Title: qmcA (Protein QmcA) in Escherichia coli

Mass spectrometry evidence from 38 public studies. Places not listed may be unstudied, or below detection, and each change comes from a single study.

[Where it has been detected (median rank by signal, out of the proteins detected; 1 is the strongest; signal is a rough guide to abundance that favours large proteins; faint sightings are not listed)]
* biofilm: no. 890 of 2100 (2 studies, 830 to 950)
* cultured cells: no. 960 of 2000 (28 studies, middle half 790 to 1200)
* cultured cells (Escherichia coli with Escherichia phage hildybeyeler): no. 1100 of 2400 (1 study)
* cultured cells (Escherichia coli with Escherichia virus T7): no. 1600 of 2700 (1 study)

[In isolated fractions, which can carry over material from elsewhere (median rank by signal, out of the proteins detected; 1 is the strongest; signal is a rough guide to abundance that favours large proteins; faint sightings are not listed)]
* cultured cells, outer membrane: no. 63 of 400 (1 study)
* cultured cells, membrane vesicles, gradient fraction 4: no. 240 of 2000 (1 study)
* cultured cells, membrane vesicles, gradient fraction 5: no. 250 of 2000 (1 study)
* cultured cells, Tris/SDS-soluble fraction: no. 150 of 650 (1 study)
* cultured cells, membrane vesicles, gradient fraction 3: no. 250 of 1600 (1 study)
* cultured cells, membrane vesicles, gradient fraction 6: no. 300 of 2000 (1 study)
* cultured cells, membranes: no. 280 of 1600 (2 studies, 210 to 340)
* cultured cells, membrane vesicles, gradient fraction 7: no. 370 of 2000 (1 study)
* cultured cells, protein aggregates: no. 420 of 2400 (1 study)
* cultured cells, membrane vesicles, gradient fraction 11: no. 440 of 1900 (1 study)
* cultured cells, membrane vesicles, gradient fraction 8: no. 500 of 2000 (1 study)

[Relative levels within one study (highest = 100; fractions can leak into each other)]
* fractions of cultured cells: membrane vesicles, gradient fraction 4 100, membrane vesicles, gradient fraction 5 89, membrane vesicles, gradient fraction 3 86, membrane vesicles, gradient fraction 6 71, down to membrane vesicles 38
* fractions of cultured cells: Tris/SDS-soluble fraction 100, Tris/Triton X-100-soluble fraction 27

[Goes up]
* human serum vs RPMI medium, 2 h [Escherichia coli clinical strain MS14387 cells]: 3.2x (n=6)
* carbon starvation (4 h in M9 salts without carbon) vs exponential growth in LB [Escherichia coli K-12 cultures grown in LB]: 2.2x (n=2)
* K4M* strain vs K4e parental strain, during mevalonate production [engineered formatotrophic Escherichia coli K4 strains carrying the mevalonate pathway plasmid]: 1.5x (n=4)
* K4M* strain vs K4e parental strain [engineered formatotrophic Escherichia coli K4 strains]: 1.9x (n=3)
* evolved K4Me1 vs K4e parental strain [engineered formatotrophic Escherichia coli K4 strains]: 1.7x (n=3)

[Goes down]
* aerobic vs anaerobic growth, wild type [Escherichia coli K-12 MG1655 cells grown in MOPS glucose minimal medium]: 1.7x (n=3)
* 90 min outgrowth vs stationary phase (0 min) [Escherichia coli K-12 cells growing in LB]: 4.2x (n=2)
* hfq deletion vs wild type [Escherichia coli K-12 MG1655 cells grown in Gutnick minimal medium and nitrogen-starved for 24 h]: 1.9x (n=3)
* reduced CM-AMP1 (sub-lethal) vs untreated [Escherichia coli K-12 cultures]: 6.8x (n=5)
* nitroxoline-resistant mutant M7 vs wild type [Escherichia coli ATCC 25922 grown to early stationary phase in Mueller-Hinton broth]: 1.8x (n=4)
* nitroxoline-resistant mutant M10 vs wild type [Escherichia coli ATCC 25922 grown to early stationary phase in Mueller-Hinton broth]: 1.5x (n=4)
* 0.95 mM glyphosate from start (chronic) vs vehicle control [Escherichia coli K-12 MG1655 cultures in minimal medium]: 2.1x (n=3)
* corramycin (0.125x MIC) vs DMSO [Escherichia coli ATCC 25922 cells grown in LB to early stationary phase]: 1.8x (n=4)

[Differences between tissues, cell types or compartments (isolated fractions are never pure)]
* Tris/Triton X-100-soluble fraction vs Tris-soluble fraction [Escherichia coli K-12 MG1655 cells grown in LB to early stationary phase]: quantified only in Triton-soluble (n=3)
* Tris/SDS-soluble fraction vs Tris-soluble fraction [Escherichia coli K-12 MG1655 cells grown in LB to early stationary phase]: quantified only in SDS-soluble (n=3)